# Cd164 (Sialomucin core protein 24), Mus musculus [Q9R0L9]

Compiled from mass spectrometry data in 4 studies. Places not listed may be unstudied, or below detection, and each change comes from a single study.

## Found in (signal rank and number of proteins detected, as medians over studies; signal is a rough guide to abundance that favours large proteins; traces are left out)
* pancreatic islets [no. 5700 of 8500 (2 studies, 5600 to 5800)]

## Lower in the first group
* Myc knockout vs control — splenic follicular B cells from mice, sorted and activated in culture with anti-IgM and IL-4 for 24 h — quantified only in Control (n=3)

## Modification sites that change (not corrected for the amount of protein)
* S131 O-GalNAc glycosylation (Q9R0L9): Galnt3 knockout vs wild type — submandibular gland of six-month-old female mice — 3.9× higher (n=2)
* S131 O-GalNAc glycosylation (Q9R0L9): Galnt3 knockout vs wild type — submandibular gland of six-month-old male mice — 1.6× higher (n=2)
* T147 O-GalNAc glycosylation (Q9R0L9): Galnt3 knockout vs wild type — submandibular gland of six-month-old male mice — 3.9× higher (n=2)
* T148 O-GalNAc glycosylation (Q9R0L9): Galnt3 knockout vs wild type — submandibular gland of six-month-old female mice — 2.4× higher (n=2)
* T52 O-GalNAc glycosylation (Q9R0L9): Galnt3 knockout vs wild type — submandibular gland of six-month-old female mice — 1.5× higher (n=2)